Protein content of mock-infected human Caco-2 colorectal cells (rows 1–490 of 7364)

Caco-2 is a human colorectal adenocarcinoma cell line widely used as a model of intestinal epithelium, and it supports SARS-CoV-2 replication. These cells were mock-infected and collected alongside virus-infected cultures as the uninfected reference.

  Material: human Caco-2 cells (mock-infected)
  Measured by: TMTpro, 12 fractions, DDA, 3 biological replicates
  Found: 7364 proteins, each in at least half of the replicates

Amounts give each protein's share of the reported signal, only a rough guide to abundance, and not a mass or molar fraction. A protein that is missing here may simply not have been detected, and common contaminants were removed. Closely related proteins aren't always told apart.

  AHNAK [Q09666] [1.5%]
  KRT18 [P05783] [1%]
  GAPDH [P04406] [0.98%]
  MYH9 [P35579] [0.68%]
  FLNB [O75369] [0.59%]
  PKM [P14618] [0.56%]
  FLNA [P21333] [0.55%]
  ENO1 [P06733] [0.49%]
  H4C1 [P62805] [0.48%]
  HSPD1 [P10809] [0.47%]
  HSPA8 [P11142] [0.45%]
  ANXA2 [P07355] [0.44%]
  PLEC [Q15149] [0.44%]
  FASN [P49327] [0.43%]
  LDHB [P07195] [0.41%]
  HNRNPU [Q00839] [0.39%]
  EEF2 [P13639] [0.38%]
  NPM1 [P06748] [0.36%]
  P4HB [P07237] [0.36%]
  DSP [P15924] [0.35%]
  NCL [P19338] [0.35%]
  PPIA [P62937] [0.35%]
  TPI1 [P60174] [0.34%]
  PRKDC [P78527] [0.34%]
  HSPA5 [P11021] [0.33%]
  HSP90AB1 [P08238] [0.32%]
  RPS2 [P15880] [0.31%]
  SPTAN1 [Q13813] [0.31%]
  DYNC1H1 [Q14204] [0.31%]
  HSPA4 [P34932] [0.3%]
  LDHA [P00338] [0.29%]
  PDIA3 [P30101] [0.28%]
  RPS3A [P61247] [0.28%]
  PGK1 [P00558] [0.28%]
  STIP1 [P31948] [0.27%]
  HSPE1 [P61604] [0.27%]
  CCT5 [P48643] [0.27%]
  HSP90AA1 [P07900] [0.27%]
  RRBP1 [Q9P2E9] [0.26%]
  LRPPRC [P42704] [0.26%]
  SPTBN1 [Q01082] [0.26%]
  CLTC [Q00610] [0.25%]
  HNRNPM [P52272] [0.25%]
  HSP90B1 [P14625] [0.25%]
  ALDOA [P04075] [0.24%]
  CCT8 [P50990] [0.24%]
  HNRNPA2B1 [P22626] [0.24%]
  HSPA9 [P38646] [0.24%]
  EEF1G [P26641] [0.23%]
  IGF2BP1 [Q9NZI8] [0.23%]
  CCT7 [Q99832] [0.22%]
  TKT [P29401] [0.22%]
  LMNA [P02545] [0.22%]
  PPIB [P23284] [0.21%]
  XRCC6 [P12956] [0.21%]
  FN1 [P02751] [0.21%]
  SERPINH1 [P50454] [0.21%]
  XRCC5 [P13010] [0.21%]
  CSE1L [P55060] [0.2%]
  NONO [Q15233] [0.2%]
  GSTP1 [P09211] [0.2%]
  IQGAP1 [P46940] [0.2%]
  YWHAE [P62258] [0.2%]
  VDAC1 [P21796] [0.2%]
  VCP [P55072] [0.19%]
  ATP5F1A [P25705] [0.19%]
  ACTN4 [O43707] [0.19%]
  PFN1 [P07737] [0.18%]
  RPN1 [P04843] [0.18%]
  PRDX1 [Q06830] [0.18%]
  EZR [P15311] [0.18%]
  RPL6 [Q02878] [0.18%]
  RPS4X [P62701] [0.18%]
  CALR [P27797] [0.18%]
  RPS11 [P62280] [0.17%]
  VIL1 [P09327] [0.17%]
  COPA [P53621] [0.17%]
  CCT2 [P78371] [0.17%]
  RPS3 [P23396] [0.17%]
  HNRNPK [P61978] [0.17%]
  SFPQ [P23246] [0.17%]
  LMNB1 [P20700] [0.17%]
  VCL [P18206] [0.16%]
  PARP1 [P09874] [0.16%]
  TLN1 [Q9Y490] [0.16%]
  TAGLN2 [P37802] [0.16%]
  CTTN [Q14247] [0.16%]
  RPL4 [P36578] [0.16%]
  CCT3 [P49368] [0.16%]
  PDIA4 [P13667] [0.15%]
  HNRNPA1 [P09651] [0.15%]
  SLC3A2 [P08195] [0.15%]
  AARS1 [P49588] [0.15%]
  ATP5F1B [P06576] [0.15%]
  PRDX6 [P30041] [0.15%]
  MDH1 [P40925] [0.15%]
  PPA1 [Q15181] [0.15%]
  KPNB1 [Q14974] [0.15%]
  TCP1 [P17987] [0.15%]
  RPL10A [P62906] [0.15%]
  ACLY [P53396] [0.14%]
  RPL7 [P18124] [0.14%]
  WDR1 [O75083] [0.14%]
  EPRS1 [P07814] [0.14%]
  SF3B1 [O75533] [0.14%]
  PLS3 [P13797] [0.14%]
  MYOF [Q9NZM1] [0.14%]
  COPB2 [P35606] [0.14%]
  HNRNPF [P52597] [0.14%]
  UGP2 [Q16851] [0.14%]
  CANX [P27824] [0.14%]
  HMGB1 [P09429] [0.14%]
  DDX21 [Q9NR30] [0.14%]
  TFRC [P02786] [0.14%]
  GLUD1 [P00367] [0.14%]
  TALDO1 [P37837] [0.14%]
  SNRNP200 [O75643] [0.14%]
  RARS1 [P54136] [0.14%]
  GDI2 [P50395] [0.14%]
  ILF3 [Q12906] [0.13%]
  CCT4 [P50991] [0.13%]
  AHCY [P23526] [0.13%]
  RPL3 [P39023] [0.13%]
  TPR [P12270] [0.13%]
  RPL7A [P62424] [0.13%]
  MATR3 [P43243] [0.13%]
  HNRNPA3 [P51991] [0.13%]
  ANXA6 [P08133] [0.13%]
  RAN [P62826] [0.13%]
  TOP1 [P11387] [0.13%]
  CFL1 [P23528] [0.12%]
  SLC25A3 [Q00325] [0.12%]
  CTNNA1 [P35221] [0.12%]
  DHX9 [Q08211] [0.12%]
  EEF1B2 [P24534] [0.12%]
  GANAB [Q14697] [0.12%]
  EIF4G1 [Q04637] [0.12%]
  PRPF8 [Q6P2Q9] [0.12%]
  CALM3 [P0DP25] [0.12%]
  YWHAZ [P63104] [0.12%]
  ACTN1 [P12814] [0.12%]
  ANXA3 [P12429] [0.12%]
  MTHFD1 [P11586] [0.12%]
  NUMA1 [Q14980] [0.12%]
  RACK1 [P63244] [0.12%]
  HSPA1B [P0DMV9] [0.12%]
  TAGLN [Q01995] [0.12%]
  RPL5 [P46777] [0.12%]
  PDLIM1 [O00151] [0.12%]
  ACAT1 [P24752] [0.12%]
  HYOU1 [Q9Y4L1] [0.11%]
  TRIM28 [Q13263] [0.11%]
  FKBP4 [Q02790] [0.11%]
  SUPT16H [Q9Y5B9] [0.11%]
  SSB [P05455] [0.11%]
  ATP1A1 [P05023] [0.11%]
  RPL23A [P62750] [0.11%]
  RPS16 [P62249] [0.11%]
  ANXA1 [P04083] [0.11%]
  HNRNPL [P14866] [0.11%]
  ANXA5 [P08758] [0.11%]
  RPS7 [P62081] [0.11%]
  COPB1 [P53618] [0.11%]
  RPS19 [P39019] [0.11%]
  SLC2A3 [P11169] [0.11%]
  MDH2 [P40926] [0.11%]
  STRAP [Q9Y3F4] [0.11%]
  ACAA2 [P42765] [0.11%]
  MKI67 [P46013] [0.11%]
  PHB2 [Q99623] [0.11%]
  H1-5 [P16401] [0.11%]
  SND1 [Q7KZF4] [0.11%]
  HSPH1 [Q92598] [0.11%]
  PAICS [P22234] [0.11%]
  ARCN1 [P48444] [0.1%]
  PRKCSH [P14314] [0.1%]
  ATIC [P31939] [0.1%]
  TFAM [Q00059] [0.1%]
  TUFM [P49411] [0.1%]
  LRRC59 [Q96AG4] [0.1%]
  GPI [P06744] [0.1%]
  HADHA [P40939] [0.1%]
  RALY [Q9UKM9] [0.1%]
  UCHL1 [P09936] [0.1%]
  STAT1 [P42224] [0.1%]
  DDB1 [Q16531] [0.1%]
  KARS1 [Q15046] [0.1%]
  GCN1 [Q92616] [0.1%]
  CCT6A [P40227] [0.1%]
  MCM4 [P33991] [0.1%]
  ECHS1 [P30084] [0.1%]
  TGM2 [P21980] [0.099%]
  PPL [O60437] [0.098%]
  KTN1 [Q86UP2] [0.097%]
  JUP [P14923] [0.097%]
  CGN [Q9P2M7] [0.097%]
  GOT2 [P00505] [0.096%]
  UBA1 [P22314] [0.096%]
  PARK7 [Q99497] [0.096%]
  RPS17 [P08708] [0.096%]
  HNRNPD [Q14103] [0.095%]
  SF3B3 [Q15393] [0.095%]
  MAPRE1 [Q15691] [0.095%]
  COTL1 [Q14019] [0.095%]
  XPO1 [O14980] [0.095%]
  GTF2I [P78347] [0.094%]
  COPG1 [Q9Y678] [0.094%]
  CKB [P12277] [0.093%]
  HDGF [P51858] [0.093%]
  VDAC2 [P45880] [0.093%]
  DDX3X [O00571] [0.093%]
  PSMD1 [Q99460] [0.091%]
  PGD [P52209] [0.091%]
  MAP4 [P27816] [0.091%]
  OAT [P04181] [0.09%]
  HMGB2 [P26583] [0.09%]
  MYO1D [O94832] [0.09%]
  CAND1 [Q86VP6] [0.089%]
  RPL8 [P62917] [0.089%]
  PABPC1 [P11940] [0.087%]
  EIF3A [Q14152] [0.087%]
  HNRNPC [P07910] [0.087%]
  PDCD6IP [Q8WUM4] [0.086%]
  PPP2R1A [P30153] [0.086%]
  IMMT [Q16891] [0.086%]
  ALDH7A1 [P49419] [0.086%]
  TCOF1 [Q13428] [0.086%]
  GFPT1 [Q06210] [0.086%]
  PA2G4 [Q9UQ80] [0.085%]
  TPT1 [P13693] [0.085%]
  PSMD2 [Q13200] [0.085%]
  NPEPPS [P55786] [0.085%]
  RPLP0 [P05388] [0.084%]
  PTMA [P06454] [0.084%]
  H2AC20 [Q16777] [0.084%]
  TARS1 [P26639] [0.084%]
  TOP2A [P11388] [0.084%]
  RPLP2 [P05387] [0.084%]
  LBR [Q14739] [0.084%]
  PFKP [Q01813] [0.083%]
  PTBP1 [P26599] [0.083%]
  RPS25 [P62851] [0.083%]
  PCNA [P12004] [0.083%]
  CALD1 [Q05682] [0.083%]
  CAP1 [Q01518] [0.083%]
  FKBP3 [Q00688] [0.082%]
  DARS1 [P14868] [0.082%]
  DDX5 [P17844] [0.081%]
  RPL12 [P30050] [0.081%]
  PRDX3 [P30048] [0.081%]
  GLG1 [Q92896] [0.081%]
  ALDH18A1 [P54886] [0.081%]
  IDH1 [O75874] [0.08%]
  ACAT2 [Q9BWD1] [0.08%]
  HDLBP [Q00341] [0.08%]
  MCM3 [P25205] [0.08%]
  MYO6 [Q9UM54] [0.079%]
  SRSF3 [P84103] [0.078%]
  RPS13 [P62277] [0.078%]
  SOD1 [P00441] [0.078%]
  HSD17B4 [P51659] [0.078%]
  SF3B2 [Q13435] [0.078%]
  CACYBP [Q9HB71] [0.078%]
  SLC25A13 [Q9UJS0] [0.077%]
  RANGAP1 [P46060] [0.077%]
  DHX15 [O43143] [0.076%]
  OLA1 [Q9NTK5] [0.076%]
  RPS9 [P46781] [0.076%]
  NHERF1 [O14745] [0.076%]
  DDX17 [Q92841] [0.076%]
  LASP1 [Q14847] [0.075%]
  PSMD11 [O00231] [0.075%]
  RBM14 [Q96PK6] [0.075%]
  ILF2 [Q12905] [0.075%]
  EIF3B [P55884] [0.075%]
  BZW1 [Q7L1Q6] [0.075%]
  HNRNPA0 [Q13151] [0.074%]
  DDX1 [Q92499] [0.074%]
  IMPDH2 [P12268] [0.074%]
  EEA1 [Q15075] [0.074%]
  PGAM1 [P18669] [0.074%]
  PRDX2 [P32119] [0.073%]
  BCAP31 [P51572] [0.073%]
  FH [P07954] [0.073%]
  LAP3 [P28838] [0.073%]
  PSMC6 [P62333] [0.072%]
  UGGT1 [Q9NYU2] [0.072%]
  EPPK1 [P58107] [0.072%]
  FLNC [Q14315] [0.071%]
  STT3A [P46977] [0.071%]
  MCM5 [P33992] [0.071%]
  SET [Q01105] [0.071%]
  RAB7A [P51149] [0.071%]
  RPL34 [P49207] [0.071%]
  HNRNPR [O43390] [0.07%]
  MCM7 [P33993] [0.07%]
  EIF4A1 [P60842] [0.07%]
  SMC3 [Q9UQE7] [0.07%]
  MCM6 [Q14566] [0.069%]
  CAST [P20810] [0.069%]
  SEPTIN9 [Q9UHD8] [0.069%]
  RPL17 [P18621] [0.069%]
  PDIA6 [Q15084] [0.068%]
  PRMT1 [Q99873] [0.068%]
  EIF4A3 [P38919] [0.068%]
  MYO1B [O43795] [0.068%]
  ST13 [P50502] [0.068%]
  RDX [P35241] [0.068%]
  USP14 [P54578] [0.068%]
  EIF2S3 [P41091] [0.067%]
  G6PD [P11413] [0.067%]
  RPL28 [P46779] [0.067%]
  VAPB [O95292] [0.067%]
  NOLC1 [Q14978] [0.067%]
  RPL10 [P27635] [0.067%]
  FEN1 [P39748] [0.067%]
  ADH5 [P11766] [0.067%]
  EFTUD2 [Q15029] [0.067%]
  PKP2 [Q99959] [0.066%]
  NASP [P49321] [0.066%]
  SHMT2 [P34897] [0.066%]
  RPL23 [P62829] [0.066%]
  MACROH2A1 [O75367] [0.065%]
  PSMD3 [O43242] [0.065%]
  PHB1 [P35232] [0.065%]
  TOMM70 [O94826] [0.065%]
  SMC1A [Q14683] [0.065%]
  CTNND1 [O60716] [0.064%]
  TJP1 [Q07157] [0.064%]
  ARPC2 [O15144] [0.064%]
  SUB1 [P53999] [0.064%]
  RPL18 [Q07020] [0.064%]
  CLIC1 [O00299] [0.064%]
  ATP2A2 [P16615] [0.064%]
  MCM2 [P49736] [0.063%]
  KHSRP [Q92945] [0.063%]
  YWHAQ [P27348] [0.063%]
  RTCB [Q9Y3I0] [0.063%]
  ME1 [P48163] [0.063%]
  RAD50 [Q92878] [0.062%]
  SRSF1 [Q07955] [0.062%]
  H1-0 [P07305] [0.062%]
  CAD [P27708] [0.061%]
  SRSF6 [Q13247] [0.061%]
  ACTR2 [P61160] [0.061%]
  POR [P16435] [0.061%]
  DBI [P07108] [0.061%]
  CS [O75390] [0.061%]
  SYNCRIP [O60506] [0.061%]
  PSME1 [Q06323] [0.061%]
  UGDH [O60701] [0.061%]
  CKAP4 [Q07065] [0.061%]
  ACO2 [Q99798] [0.061%]
  ETFB [P38117] [0.061%]
  CORO1C [Q9ULV4] [0.061%]
  EEF1D [P29692] [0.06%]
  IPO5 [O00410] [0.06%]
  EIF4G2 [P78344] [0.06%]
  GMPS [P49915] [0.06%]
  CCAR2 [Q8N163] [0.06%]
  ACACA [Q13085] [0.06%]
  UBR4 [Q5T4S7] [0.06%]
  SDHA [P31040] [0.06%]
  CAPRIN1 [Q14444] [0.06%]
  PICALM [Q13492] [0.059%]
  PSMA7 [O14818] [0.059%]
  RPS6 [P62753] [0.059%]
  PHGDH [O43175] [0.059%]
  TRAP1 [Q12931] [0.059%]
  ATP5PO [P48047] [0.059%]
  RPL15 [P61313] [0.059%]
  RPL13A [P40429] [0.059%]
  ETFA [P13804] [0.058%]
  ATP5F1C [P36542] [0.058%]
  CKAP5 [Q14008] [0.058%]
  EIF5A [P63241] [0.058%]
  GART [P22102] [0.058%]
  RSL1D1 [O76021] [0.058%]
  GLRX3 [O76003] [0.058%]
  CHD4 [Q14839] [0.058%]
  PACSIN2 [Q9UNF0] [0.058%]
  SF3A1 [Q15459] [0.058%]
  CTSD [P07339] [0.058%]
  LMAN2 [Q12907] [0.057%]
  HNRNPAB [Q99729] [0.057%]
  QARS1 [P47897] [0.057%]
  BCLAF1 [Q9NYF8] [0.057%]
  ACTR3 [P61158] [0.057%]
  DDOST [P39656] [0.057%]
  TUBB [P07437] [0.057%]
  RPS8 [P62241] [0.057%]
  MYH10 [P35580] [0.057%]
  HMGCS1 [Q01581] [0.057%]
  RPL24 [P83731] [0.056%]
  IARS2 [Q9NSE4] [0.056%]
  NME2 [P22392] [0.056%]
  RPL9 [P32969] [0.056%]
  DNAJA1 [P31689] [0.056%]
  EHD1 [Q9H4M9] [0.056%]
  ACSL3 [O95573] [0.055%]
  RPL35A [P18077] [0.055%]
  GSS [P48637] [0.055%]
  RANBP2 [P49792] [0.055%]
  MYL6 [P60660] [0.055%]
  NUDC [Q9Y266] [0.055%]
  RAD23B [P54727] [0.055%]
  NOP56 [O00567] [0.055%]
  ARHGDIA [P52565] [0.055%]
  RPS15A [P62244] [0.055%]
  GLDC [P23378] [0.055%]
  NAT10 [Q9H0A0] [0.054%]
  NUP93 [Q8N1F7] [0.054%]
  RPSA [P08865] [0.054%]
  EIF3C [Q99613] [0.054%]
  CDC42 [P60953] [0.054%]
  VPS35 [Q96QK1] [0.054%]
  PSMC3 [P17980] [0.054%]
  ATP6V1A [P38606] [0.054%]
  RPL14 [P50914] [0.053%]
  RECQL [P46063] [0.053%]
  ITGB1 [P05556] [0.053%]
  PSMA3 [P25788] [0.053%]
  VARS1 [P26640] [0.053%]
  DDX27 [Q96GQ7] [0.052%]
  STAU1 [O95793] [0.052%]
  RPL21 [P46778] [0.052%]
  DNM1L [O00429] [0.052%]
  SEPTIN7 [Q16181] [0.052%]
  CNN2 [Q99439] [0.052%]
  TXNDC5 [Q8NBS9] [0.052%]
  FBL [P22087] [0.051%]
  PSMC4 [P43686] [0.051%]
  EIF3L [Q9Y262] [0.051%]
  UPF1 [Q92900] [0.051%]
  PDHB [P11177] [0.051%]
  CORO1B [Q9BR76] [0.051%]
  CSDE1 [O75534] [0.051%]
  RRM1 [P23921] [0.051%]
  RPN2 [P04844] [0.051%]
  LMNB2 [Q03252] [0.051%]
  RPA1 [P27694] [0.051%]
  SBDS [Q9Y3A5] [0.051%]
  S100A10 [P60903] [0.05%]
  HADHB [P55084] [0.05%]
  RPL19 [P84098] [0.05%]
  RPL30 [P62888] [0.05%]
  AP2M1 [Q96CW1] [0.05%]
  GARS1 [P41250] [0.05%]
  RUVBL2 [Q9Y230] [0.05%]
  TBC1D4 [O60343] [0.05%]
  PRPF19 [Q9UMS4] [0.05%]
  CAPN1 [P07384] [0.049%]
  USP5 [P45974] [0.049%]
  LIMA1 [Q9UHB6] [0.049%]
  TXN [P10599] [0.049%]
  NOP2 [P46087] [0.049%]
  PSMC2 [P35998] [0.049%]
  GLO1 [Q04760] [0.049%]
  APMAP [Q9HDC9] [0.049%]
  HNRNPDL [O14979] [0.049%]
  DLAT [P10515] [0.049%]
  LRPAP1 [P30533] [0.049%]
  ADAR [P55265] [0.048%]
  FUBP1 [Q96AE4] [0.048%]
  MYH14 [Q7Z406] [0.048%]
  CDH17 [Q12864] [0.048%]
  RAB10 [P61026] [0.048%]
  DLD [P09622] [0.048%]
  EIF3I [Q13347] [0.048%]
  SMC4 [Q9NTJ3] [0.048%]
  U2AF2 [P26368] [0.048%]
  DPP4 [P27487] [0.048%]
  UQCRC1 [P31930] [0.048%]
  SRRT [Q9BXP5] [0.048%]
  DPP3 [Q9NY33] [0.047%]
  RPS14 [P62263] [0.047%]
  DPYSL3 [Q14195] [0.047%]
  CTNNB1 [P35222] [0.047%]
  G3BP1 [Q13283] [0.047%]
  EIF4B [P23588] [0.047%]
  ATP5PD [O75947] [0.047%]
  ATP1B1 [P05026] [0.047%]
  UTRN [P46939] [0.047%]
  SSRP1 [Q08945] [0.047%]
  PDHA1 [P08559] [0.047%]
  PSMD13 [Q9UNM6] [0.047%]
  CCDC6 [Q16204] [0.046%]
  ESYT1 [Q9BSJ8] [0.046%]
  PNPT1 [Q8TCS8] [0.046%]
  PRPF6 [O94906] [0.046%]

The most abundant proteins are epithelial and housekeeping: AHNAK, keratin 18, GAPDH, non-muscle myosin, filamins and glycolytic enzymes, along with chaperones and ribosomal proteins. The three replicates are technical repeats of the LC-MS/MS assay, not independent cultures.